# SM with a 24:1 acyl chain

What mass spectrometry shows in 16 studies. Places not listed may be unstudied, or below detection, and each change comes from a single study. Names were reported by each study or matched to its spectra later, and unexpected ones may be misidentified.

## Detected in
  blood plasma (Homo sapiens) [4 studies]
  breast cancer cell lines (Homo sapiens) [2 studies]
  kidney cancer cell lines (Homo sapiens) [2 studies]
  liver cancer cell lines (Homo sapiens) [2 studies]
  prostate cancer cell lines (Homo sapiens) [2 studies]
  stomach cancer cell lines (Homo sapiens) [2 studies]
  thyroid cancer cells (Homo sapiens) [2 studies]
  urinary tract cancer cells (Homo sapiens) [2 studies]
  feces (Homo sapiens) [2 studies]
  blood plasma (Rattus norvegicus) [2 studies]
  autonomic ganglia cancer cell lines (Homo sapiens) [1 study]
  biliary tract cancer cell lines (Homo sapiens) [1 study]
  bone cancer cell lines (Homo sapiens) [1 study]
  central nervous system cancer cell lines (Homo sapiens) [1 study]
  endometrium cancer cell lines (Homo sapiens) [1 study]
  haematopoietic and lymphoid cancer cell lines (Homo sapiens) [1 study]
  large intestine cancer cell lines (Homo sapiens) [1 study]
  lung cancer cell lines (Homo sapiens) [1 study]
  esophagus cancer cell lines (Homo sapiens) [1 study]
  ovary cancer cell lines (Homo sapiens) [1 study]
  pancreas cancer cell lines (Homo sapiens) [1 study]
  pleura cancer cell lines (Homo sapiens) [1 study]
  salivary gland cancer cell lines (Homo sapiens) [1 study]
  skin cancer cell lines (Homo sapiens) [1 study]
  soft tissue cancer cell lines (Homo sapiens) [1 study]
  upper aerodigestive tract cancer cell lines (Homo sapiens) [1 study]
  blood serum (Homo sapiens) [1 study]
  AML cell lines (Homo sapiens) [1 study]
  B-cell ALL cell lines (Homo sapiens) [1 study]
  B-cell lymphoma cell lines (Homo sapiens) [1 study]
  CML cell lines (Homo sapiens) [1 study]
  Ewing sarcoma cell lines (Homo sapiens) [1 study]
  T-cell ALL cell lines (Homo sapiens) [1 study]
  T-cell lymphoma cell lines (Homo sapiens) [1 study]
  bile duct cancer cell lines (Homo sapiens) [1 study]
  chondrosarcoma cell lines (Homo sapiens) [1 study]
  colorectal cancer cell lines (Homo sapiens) [1 study]
  endometrial cancer cell lines (Homo sapiens) [1 study]
  esophageal cancer cell lines (Homo sapiens) [1 study]
  giant cell tumor cells (Homo sapiens) [1 study]
  glioma cells (Homo sapiens) [1 study]
  other leukemia cell lines (Homo sapiens) [1 study]
  NSCLC cell lines (Homo sapiens) [1 study]
  small cell lung cancer cells (Homo sapiens) [1 study]
  Burkitt lymphoma cell lines (Homo sapiens) [1 study]
  diffuse large B-cell lymphoma cell lines (Homo sapiens) [1 study]
  Hodgkin lymphoma cell lines (Homo sapiens) [1 study]
  medulloblastoma cell lines (Homo sapiens) [1 study]
  melanoma cell lines (Homo sapiens) [1 study]
  mesothelioma cell lines (Homo sapiens) [1 study]
  multiple myeloma cells (Homo sapiens) [1 study]
  neuroblastoma cell lines (Homo sapiens) [1 study]
  osteosarcoma cell lines (Homo sapiens) [1 study]
  ovarian cancer cell lines (Homo sapiens) [1 study]
  pancreatic cancer cell lines (Homo sapiens) [1 study]
  soft tissue sarcoma cells (Homo sapiens) [1 study]
  upper aerodigestive cancer cells (Homo sapiens) [1 study]
  thyroid (Homo sapiens) [1 study]
  umbilical cord blood plasma (Homo sapiens) [1 study]
  liver (Mus musculus) [1 study]
  entorhinal cortex (Mus musculus) [1 study]
  primary visual cortex (Mus musculus) [1 study]
  blood serum (Rattus norvegicus) [1 study]

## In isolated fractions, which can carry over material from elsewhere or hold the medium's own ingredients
  endometrial mesenchymal stem cells, culture medium (Homo sapiens) [1 study]

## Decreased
  low vs adequate vitamin A status — plasma of lactating women — 1.7× (n=5)
  high-fat diet vs low-fat control diet, after meal — blood plasma of rats fed a high-fat diet vs blood plasma of rats fed a low-fat control diet — 1.7× (n=10)